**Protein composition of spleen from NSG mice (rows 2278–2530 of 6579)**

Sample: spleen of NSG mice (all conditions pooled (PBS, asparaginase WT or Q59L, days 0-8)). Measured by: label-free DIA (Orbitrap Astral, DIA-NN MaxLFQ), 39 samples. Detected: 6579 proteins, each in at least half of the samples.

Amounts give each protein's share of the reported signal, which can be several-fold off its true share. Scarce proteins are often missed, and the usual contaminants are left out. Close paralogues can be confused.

- Zbtb8os Protein archease [Q505B7] | 67 ppm
- Dut Deoxyuridine 5'-triphosphate nucleotidohydrolase [Q9CQ43] | 67 ppm, found in 38 of 39
- Ube2r2 Ubiquitin-conjugating enzyme E2 R2 [Q6ZWZ2] | 67 ppm, found in 35 of 39
- Eps15l1 Epidermal growth factor receptor substrate 15-like 1 [Q60902] | 67 ppm
- Fkbp9 Peptidyl-prolyl cis-trans isomerase FKBP9 [Q9Z247] | 67 ppm
- Map2k1 Dual specificity mitogen-activated protein kinase kinase 1 [P31938] | 67 ppm
- Pepd Xaa-Pro dipeptidase [Q11136] | 67 ppm
- Tubb4a Tubulin beta-4A chain [Q9D6F9] | 67 ppm
- Ncaph Condensin complex subunit 2 [Q8C156] | 67 ppm
- Gatad2b Transcriptional repressor p66-beta [Q8VHR5] | 67 ppm, found in 36 of 39
- Dmd Dystrophin [P11531] | 66 ppm
- Dnm1 Dynamin-1 [P39053] | 66 ppm
- Rgs3 Regulator of G-protein signaling 3 [Q9DC04] | 66 ppm
- Cpsf7 Cleavage and polyadenylation specificity factor subunit 7 [Q8BTV2] | 66 ppm
- Faf1 FAS-associated factor 1 [P54731] | 66 ppm
- Itgax Integrin alpha-X [Q9QXH4] | 66 ppm
- Pak1 Serine/threonine-protein kinase PAK 1 [O88643] | 66 ppm
- Nit2 Omega-amidase NIT2 [Q9JHW2] | 66 ppm
- Gmds GDP-mannose 4,6 dehydratase [Q8K0C9] | 66 ppm
- Fnta Protein farnesyltransferase/geranylgeranyltransferase type-1 subunit alpha [Q61239] | 66 ppm, found in 38 of 39
- Ncapg Non-SMC condensin I complex, subunit G [E9PWG6] | 66 ppm
- Csad Cysteine sulfinic acid decarboxylase [Q9DBE0] | 66 ppm
- Ppp1r12b Protein phosphatase 1 regulatory subunit 12B [Q8BG95] | 66 ppm
- Dis3l2 DIS3-like exonuclease 2 [Q8CI75] | 66 ppm
- Eng Endoglin [Q63961] | 66 ppm
- Scrn3 Secernin-3 [Q3TMH2] | 66 ppm
- Vps29 Vacuolar protein sorting-associated protein 29 [Q9QZ88] | 66 ppm
- Gch1 GTP cyclohydrolase 1 [Q05915] | 66 ppm, found in 38 of 39
- Aldh7a1 Alpha-aminoadipic semialdehyde dehydrogenase [Q9DBF1] | 66 ppm
- Ncstn Nicastrin [P57716] | 66 ppm, found in 35 of 39
- Tpmt Thiopurine S-methyltransferase [O55060] | 66 ppm
- Cmtr1 Cap-specific mRNA (nucleoside-2'-O-)-methyltransferase 1 [Q9DBC3] | 66 ppm
- Dhx29 ATP-dependent RNA helicase DHX29 [Q6PGC1] | 66 ppm
- Nup214 Nuclear pore complex protein Nup214 [Q80U93] | 66 ppm
- Dip2c Disco interacting protein 2 homolog C [E9PWR4] | 66 ppm
- Brix1 Ribosome biogenesis protein BRX1 homolog [Q9DCA5] | 66 ppm
- Ahnak2 AHNAK nucleoprotein 2 [A0A7N9VR94] | 66 ppm, found in 37 of 39
- Slmap Sarcolemmal membrane-associated protein [Q3URD3] | 65 ppm
- Slc38a3 Sodium-coupled neutral amino acid transporter 3 [Q9DCP2] | 65 ppm, found in 32 of 39
- Rad21 Double-strand-break repair protein rad21 homolog [Q61550] | 65 ppm
- Adpgk ADP-dependent glucokinase [Q8VDL4] | 65 ppm
- Fam50a Protein FAM50A [Q9WV03] | 65 ppm
- Pelp1 Proline-, glutamic acid- and leucine-rich protein 1 [Q9DBD5] | 65 ppm
- Kpna2 Importin subunit alpha-1 [P52293] | 65 ppm
- Afdn Afadin [Q9QZQ1] | 65 ppm
- Lactb Serine beta-lactamase-like protein LACTB, mitochondrial [Q9EP89] | 65 ppm
- Dis3 Exosome complex exonuclease RRP44 [Q9CSH3] | 65 ppm
- Gmppa Mannose-1-phosphate guanylyltransferase regulatory subunit alpha [Q922H4] | 65 ppm
- Slfn14 Protein SLFN14 [V9GXG1] | 65 ppm
- Uck1 Uridine-cytidine kinase 1 [P52623] | 65 ppm
- Dctn2 Dynactin subunit 2 [Q99KJ8] | 65 ppm
- Evi2b Protein EVI2B [Q8VD58] | 65 ppm
- Osbpl11 Oxysterol-binding protein-related protein 11 [Q8CI95] | 65 ppm
- Ndufb8 NADH dehydrogenase [ubiquinone] 1 beta subcomplex subunit 8, mitochondrial [Q9D6J5] | 65 ppm
- Vbp1 Prefoldin subunit 3 [P61759] | 65 ppm
- Itsn2 Intersectin-2 [Q9Z0R6] | 65 ppm
- Ndufaf2 NADH dehydrogenase [ubiquinone] 1 alpha subcomplex assembly factor 2 [Q59J78] | 65 ppm
- Pyhin1 Pyrin and HIN domain-containing protein 1 [Q8BV49] | 65 ppm
- Mtch2 Mitochondrial carrier homolog 2 [Q791V5] | 65 ppm
- Golga3 Golgin subfamily A member 3 [P55937] | 65 ppm
- Aspscr1 Tether containing UBX domain for GLUT4 [Q8VBT9] | 65 ppm
- Lsm3 U6 snRNA-associated Sm-like protein LSm3 [P62311] | 65 ppm, found in 34 of 39
- Nup133 Nuclear pore complex protein Nup133 [Q8R0G9] | 65 ppm
- Mlec Malectin [Q6ZQI3] | 65 ppm
- Slc25a51 Mitochondrial nicotinamide adenine dinucleotide transporter SLC25A51 [Q5HZI9] | 64 ppm
- Synpo Synaptopodin [Q8CC35] | 64 ppm
- Tbcd Tubulin-specific chaperone D [Q8BYA0] | 64 ppm
- Ankrd44 Serine/threonine-protein phosphatase 6 regulatory ankyrin repeat subunit B [B2RXR6] | 64 ppm
- Plbd2 Putative phospholipase B-like 2 [Q3TCN2] | 64 ppm
- Vps36 Vacuolar protein-sorting-associated protein 36 [Q91XD6] | 64 ppm
- Echdc1 Ethylmalonyl-CoA decarboxylase [Q9D9V3] | 64 ppm
- Tradd Tumor necrosis factor receptor type 1-associated DEATH domain protein [Q3U0V2] | 64 ppm
- Lrrfip1 Leucine-rich repeat flightless-interacting protein 1 [Q3UZ39] | 64 ppm
- Tinagl1 Tubulointerstitial nephritis antigen-like [Q99JR5] | 64 ppm
- Synpo2 Synaptopodin-2 [Q91YE8] | 64 ppm
- Sra1 Steroid receptor RNA activator 1 [Q80VJ2] | 64 ppm, found in 38 of 39
- F9 Coagulation factor IX [P16294] | 64 ppm
- Sun2 SUN domain-containing protein 2 [Q8BJS4] | 64 ppm
- Tmx4 Thioredoxin-related transmembrane protein 4 [Q8C0L0] | 64 ppm
- Psen1 Presenilin-1 [P49769] | 64 ppm
- Amdhd2 N-acetylglucosamine-6-phosphate deacetylase [Q8JZV7] | 64 ppm
- Mocs3 Adenylyltransferase and sulfurtransferase MOCS3 [A2BDX3] | 64 ppm
- Gid8 Glucose-induced degradation protein 8 homolog [Q9D7M1] | 64 ppm, found in 38 of 39
- Parp9 Protein mono-ADP-ribosyltransferase PARP9 [Q8CAS9] | 64 ppm
- P10404 MLV-related proviral Env polyprotein | 64 ppm
- Snx4 Sorting nexin-4 [Q91YJ2] | 64 ppm
- Dnajc2 DnaJ homolog subfamily C member 2 [P54103] | 64 ppm
- Nek7 Serine/threonine-protein kinase Nek7 [Q9ES74] | 64 ppm
- Carm1 Histone-arginine methyltransferase CARM1 [Q9WVG6] | 64 ppm, found in 37 of 39
- Cherp Calcium homeostasis endoplasmic reticulum protein [Q8CGZ0] | 64 ppm
- Unc119b Protein unc-119 homolog B [Q8C4B4] | 64 ppm, found in 38 of 39
- Mrpl24 Large ribosomal subunit protein uL24m [Q9CQ06] | 64 ppm
- Crnkl1 Crooked neck-like protein 1 [P63154] | 64 ppm
- Ankrd17 Ankyrin repeat domain-containing protein 17 [Q99NH0] | 64 ppm
- Psmg2 Proteasome assembly chaperone 2 [Q9EST4] | 64 ppm
- Usp8 Ubiquitin carboxyl-terminal hydrolase 8 [Q80U87] | 64 ppm
- Fetub Fetuin-B [Q9QXC1] | 63 ppm
- Col18a1 Collagen alpha-1(XVIII) chain [P39061] | 63 ppm
- Sh3glb2 Endophilin-B2 [Q8R3V5] | 63 ppm
- Prkcb Protein kinase C beta type [P68404] | 63 ppm
- Ranbp10 Ran-binding protein 10 [Q6VN19] | 63 ppm
- Yipf4 Protein YIPF4 [Q8C407] | 63 ppm, found in 36 of 39
- Cops3 COP9 signalosome complex subunit 3 [O88543] | 63 ppm
- Dnajc10 DnaJ homolog subfamily C member 10 [Q9DC23] | 63 ppm
- Dctn4 Dynactin subunit 4 [Q8CBY8] | 63 ppm
- Gcc2 GRIP and coiled-coil domain-containing protein 2 [Q8CHG3] | 63 ppm
- Xpot Exportin-T [Q9CRT8] | 63 ppm
- Ik Protein Red [Q9Z1M8] | 63 ppm
- Smchd1 Structural maintenance of chromosomes flexible hinge domain-containing protein 1 [Q6P5D8] | 63 ppm
- Pon3 Serum paraoxonase/lactonase 3 [Q62087] | 63 ppm
- Ercc6l DNA excision repair protein ERCC-6-like [Q8BHK9] | 63 ppm, found in 38 of 39
- Igbp1 Immunoglobulin-binding protein 1 [Q61249] | 63 ppm
- Arsb Arylsulfatase B [P50429] | 63 ppm
- Chtop Chromatin target of PRMT1 protein [Q9CY57] | 63 ppm, found in 37 of 39
- Slco2a1 Solute carrier organic anion transporter family member 2A1 [Q9EPT5] | 63 ppm
- Ipo9 Importin-9 [Q91YE6] | 63 ppm
- Ranbp3 Ran-binding protein 3 [Q9CT10] | 63 ppm
- Ncf2 Neutrophil cytosol factor 2 [O70145] | 63 ppm, found in 38 of 39
- Rcor1 REST corepressor 1 [Q8CFE3] | 63 ppm
- Cdc5l Cell division cycle 5-like protein [Q6A068] | 63 ppm
- Pgm3 Phosphoacetylglucosamine mutase [Q9CYR6] | 63 ppm
- H2-DMb1 Class II histocompatibility antigen, M beta 1 chain [P35737] | 63 ppm, found in 38 of 39
- Gsta4 Glutathione S-transferase A4 [P24472] | 63 ppm, found in 38 of 39
- Apip Methylthioribulose-1-phosphate dehydratase [Q9WVQ5] | 63 ppm
- Armc1 Armadillo repeat-containing protein 1 [Q9D7A8] | 63 ppm
- Abcg3 ATP-binding cassette sub-family G member 3 [Q99P81] | 63 ppm
- Tgfbi Transforming growth factor-beta-induced protein ig-h3 [P82198] | 63 ppm
- Cox6c Cytochrome c oxidase subunit 6C [Q9CPQ1] | 62 ppm
- Nr3c1 Glucocorticoid receptor [P06537] | 62 ppm
- Nck2 Cytoplasmic protein NCK2 [O55033] | 62 ppm
- Endod1 Endonuclease domain-containing 1 protein [Q8C522] | 62 ppm, found in 38 of 39
- Atp13a1 Endoplasmic reticulum transmembrane helix translocase [Q9EPE9] | 62 ppm
- Ube2z Ubiquitin-conjugating enzyme E2 Z [Q3UE37] | 62 ppm
- Hnrnpul1 Heterogeneous nuclear ribonucleoprotein U-like protein 1 [Q8VDM6] | 62 ppm
- Tmx3 Protein disulfide-isomerase TMX3 [Q8BXZ1] | 62 ppm
- Clpb Mitochondrial disaggregase [Q60649] | 62 ppm
- Jak1 Tyrosine-protein kinase JAK1 [P52332] | 62 ppm
- Plcb3 1-phosphatidylinositol 4,5-bisphosphate phosphodiesterase beta-3 [P51432] | 62 ppm
- Hectd3 E3 ubiquitin-protein ligase HECTD3 [Q3U487] | 62 ppm, found in 38 of 39
- Sgta Small glutamine-rich tetratricopeptide repeat-containing protein alpha [Q8BJU0] | 62 ppm
- Acox3 Peroxisomal acyl-coenzyme A oxidase 3 [Q9EPL9] | 62 ppm
- Col4a2 Collagen alpha-2(IV) chain [P08122] | 62 ppm
- Rnasel 2-5A-dependent ribonuclease [Q05921] | 62 ppm
- Atp6ap1 V-type proton ATPase subunit S1 [Q9R1Q9] | 62 ppm
- Wdr26 WD repeat-containing protein 26 [Q8C6G8] | 62 ppm
- Itga5 Integrin alpha-5 [P11688] | 62 ppm
- Nipsnap3b Protein NipSnap homolog 3B [Q9CQE1] | 62 ppm
- Pfkfb2 6-phosphofructo-2-kinase/fructose-2,6-bisphosphatase 2 [P70265] | 62 ppm
- Usp25 Ubiquitin carboxyl-terminal hydrolase 25 [P57080] | 62 ppm
- Rabif Guanine nucleotide exchange factor MSS4 [Q91X96] | 62 ppm, found in 34 of 39
- Arvcf Splicing regulator ARVCF [P98203] | 62 ppm, found in 38 of 39
- Slc25a10 Mitochondrial dicarboxylate carrier [Q9QZD8] | 62 ppm
- Lsm2 U6 snRNA-associated Sm-like protein LSm2 [O35900] | 62 ppm
- Stag2 Cohesin subunit SA-2 [O35638] | 62 ppm
- Acss2 Acetyl-coenzyme A synthetase, cytoplasmic [Q9QXG4] | 62 ppm
- Acat3 Acetyl-Coenzyme A acetyltransferase 3 [Q80X81] | 62 ppm
- Mtmr1 Phosphatidylinositol-3-phosphate phosphatase MTMR1 [Q9Z2C4] | 62 ppm
- Evpl Envoplakin [Q9D952] | 62 ppm
- Ascc1 Activating signal cointegrator 1 complex subunit 1 [Q9D8Z1] | 62 ppm
- Lrch1 Leucine-rich repeat and calponin homology domain-containing protein 1 [P62046] | 62 ppm
- Aak1 AP2-associated protein kinase 1 [Q3UHJ0] | 62 ppm
- Mrpl58 Large ribosomal subunit protein mL62 [Q8R035] | 61 ppm
- Nt5dc2 5'-nucleotidase domain containing 2 [A0A2I3BR81] | 61 ppm
- Rai14 Ankycorbin [Q9EP71] | 61 ppm
- Cds2 Phosphatidate cytidylyltransferase 2 [Q99L43] | 61 ppm
- Ripk3 Receptor-interacting serine/threonine-protein kinase 3 [Q9QZL0] | 61 ppm
- Cacna2d1 Voltage-dependent calcium channel subunit alpha-2/delta-1 [O08532] | 61 ppm
- Exoc8 Exocyst complex component 8 [Q6PGF7] | 61 ppm
- Bola2 BolA-like protein 2 [Q8BGS2] | 61 ppm, found in 34 of 39
- Lsm6 U6 snRNA-associated Sm-like protein LSm6 [P62313] | 61 ppm
- Strn Striatin [O55106] | 61 ppm, found in 35 of 39
- Stx12 Syntaxin-12 [Q9ER00] | 61 ppm
- Ddt D-dopachrome decarboxylase [O35215] | 61 ppm
- Nubp2 Cytosolic Fe-S cluster assembly factor NUBP2 [Q9R061] | 61 ppm
- Lgals3bp Galectin-3-binding protein [Q07797] | 61 ppm
- Ano6 Anoctamin-6 [Q6P9J9] | 61 ppm
- Mark2 Serine/threonine-protein kinase MARK2 [Q05512] | 61 ppm
- Atl3 Atlastin-3 [Q91YH5] | 61 ppm
- Clip1 CAP-Gly domain-containing linker protein 1 [Q922J3] | 61 ppm
- Ubash3b Ubiquitin-associated and SH3 domain-containing protein B [Q8BGG7] | 61 ppm
- Larp7 La-related protein 7 [Q05CL8] | 61 ppm
- Trip6 Thyroid receptor-interacting protein 6 [Q9Z1Y4] | 61 ppm
- Nmt2 Glycylpeptide N-tetradecanoyltransferase 2 [O70311] | 61 ppm
- Ergic1 Endoplasmic reticulum-Golgi intermediate compartment protein 1 [Q9DC16] | 61 ppm
- Ric8a Chaperone Ric-8A [Q3TIR3] | 61 ppm
- Abhd16a Phosphatidylserine lipase ABHD16A [Q9Z1Q2] | 61 ppm, found in 37 of 39
- Thumpd3 tRNA (guanine(6)-N(2))-methyltransferase THUMP3 [P97770] | 61 ppm
- Cdk6 Cyclin-dependent kinase 6 [Q64261] | 61 ppm
- Nop2 28S rRNA (cytosine-C(5))-methyltransferase [Q922K7] | 60 ppm
- Smndc1 Survival of motor neuron-related-splicing factor 30 [Q8BGT7] | 60 ppm, found in 35 of 39
- Alg5 Dolichyl-phosphate beta-glucosyltransferase [Q9DB25] | 60 ppm
- Tspan8 Tetraspanin-8 [Q8R3G9] | 60 ppm
- Thoc1 THO complex subunit 1 [Q8R3N6] | 60 ppm
- Rtn3 Reticulon-3 [Q9ES97] | 60 ppm, found in 35 of 39
- Rnaset2a/Rnaset2b Ribonuclease T2-A [C0HKG5] | 60 ppm
- Focad Focadhesin [A2AKG8] | 60 ppm
- Prmt3 Protein arginine N-methyltransferase 3 [Q922H1] | 60 ppm
- Ikbkg NF-kappa-B essential modulator [O88522] | 60 ppm, found in 38 of 39
- F10 Coagulation factor X [O88947] | 60 ppm
- Ermp1 Endoplasmic reticulum metallopeptidase 1 [Q3UVK0] | 60 ppm
- Gsk3b Glycogen synthase kinase-3 beta [Q9WV60] | 60 ppm
- Pigs GPI-anchor transamidase component PIGS [Q6PD26] | 60 ppm
- Tom1l2 TOM1-like protein 2 [Q5SRX1] | 60 ppm
- Naa25 N-alpha-acetyltransferase 25, NatB auxiliary subunit [Q8BWZ3] | 60 ppm
- Git1 ARF GTPase-activating protein GIT1 [Q68FF6] | 60 ppm
- Fgd2 FYVE, RhoGEF and PH domain-containing protein 2 [Q8BY35] | 60 ppm
- Nfu1 NFU1 iron-sulfur cluster scaffold homolog, mitochondrial [Q9QZ23] | 60 ppm, found in 38 of 39
- Poldip2 Polymerase delta-interacting protein 2 [Q91VA6] | 60 ppm
- Mrpl21 Large ribosomal subunit protein bL21m [Q9D1N9] | 60 ppm
- Pdcl3 Phosducin-like protein 3 [Q8BVF2] | 60 ppm
- Pacs2 Phosphofurin acidic cluster sorting protein 2 [Q3V3Q7] | 60 ppm
- Clpp ATP-dependent Clp protease proteolytic subunit, mitochondrial [O88696] | 60 ppm
- Skic2 Superkiller complex protein 2 [Q6NZR5] | 60 ppm
- Wasl Actin nucleation-promoting factor WASL [Q91YD9] | 60 ppm
- Dnajc11 DnaJ homolog subfamily C member 11 [Q5U458] | 60 ppm
- Srprb Signal recognition particle receptor subunit beta [P47758] | 60 ppm
- Rpl11 Large ribosomal subunit protein uL5 [Q9CXW4] | 60 ppm
- Coasy Bifunctional coenzyme A synthase [Q9DBL7] | 60 ppm
- Eif2ak2 Interferon-induced, double-stranded RNA-activated protein kinase [Q03963] | 60 ppm
- Gar1 H/ACA ribonucleoprotein complex subunit 1 [Q9CY66] | 60 ppm
- Galnt2 Polypeptide N-acetylgalactosaminyltransferase 2 [Q6PB93] | 60 ppm
- Gabpa GA-binding protein alpha chain [Q00422] | 60 ppm, found in 36 of 39
- Stk4 Serine/threonine-protein kinase 4 [Q9JI11] | 60 ppm
- Sbf1 Myotubularin-related protein 5 [Q6ZPE2] | 59 ppm
- Ubqln2 Ubiquilin-2 [Q9QZM0] | 59 ppm
- Man2b2 Epididymis-specific alpha-mannosidase [O54782] | 59 ppm
- Tbca Tubulin-specific chaperone A [P48428] | 59 ppm, found in 38 of 39
- Ufd1 Ubiquitin recognition factor in ER-associated degradation protein 1 [P70362] | 59 ppm
- Macroh2a1 Core histone macro-H2A.1 [Q9QZQ8] | 59 ppm
- Arhgef6 Rho guanine nucleotide exchange factor 6 [Q8K4I3] | 59 ppm
- Rpl37a Large ribosomal subunit protein eL43 [P61514] | 59 ppm
- Map1a Microtubule-associated protein 1A [Q9QYR6] | 59 ppm
- Nat10 RNA cytidine acetyltransferase [Q8K224] | 59 ppm
- Vwa8 von Willebrand factor A domain-containing protein 8 [Q8CC88] | 59 ppm
- Sh3kbp1 SH3 domain-containing kinase-binding protein 1 [Q8R550] | 59 ppm
- Cpne2 Copine-2 [P59108] | 59 ppm
- Flot1 Flotillin-1 [O08917] | 59 ppm
- Yod1 Ubiquitin thioesterase OTU1 [Q8CB27] | 59 ppm, found in 34 of 39
- Clec1b C-type lectin domain family 1 member B [Q9JL99] | 59 ppm
- Bag5 BAG family molecular chaperone regulator 5 [Q8CI32] | 59 ppm
- Abcf3 ATP-binding cassette sub-family F member 3 [Q8K268] | 59 ppm
- Zc3hav1 Zinc finger CCCH-type antiviral protein 1 [Q3UPF5] | 59 ppm
- Hnrnph3 Heterogeneous nuclear ribonucleoprotein H3 [D3Z3N4] | 59 ppm
- Akt1 RAC-alpha serine/threonine-protein kinase [P31750] | 59 ppm
- Dip2b Disco-interacting protein 2 homolog B [Q3UH60] | 59 ppm
- Dkc1 H/ACA ribonucleoprotein complex subunit DKC1 [Q9ESX5] | 59 ppm
- Safb Scaffold attachment factor B1 [D3YXK2] | 59 ppm
- Ubxn7 UBX domain-containing protein 7 [Q6P5G6] | 59 ppm
- Pip4k2c Phosphatidylinositol 5-phosphate 4-kinase type-2 gamma [Q91XU3] | 59 ppm
- Fntb Protein farnesyltransferase subunit beta [Q8K2I1] | 59 ppm, found in 38 of 39
- Stk25 Serine/threonine-protein kinase 25 [Q9Z2W1] | 58 ppm
- Tnfaip8 Tumor necrosis factor alpha-induced protein 8 [Q921Z5] | 58 ppm
- Mccc1 Methylcrotonoyl-CoA carboxylase subunit alpha, mitochondrial [Q99MR8] | 58 ppm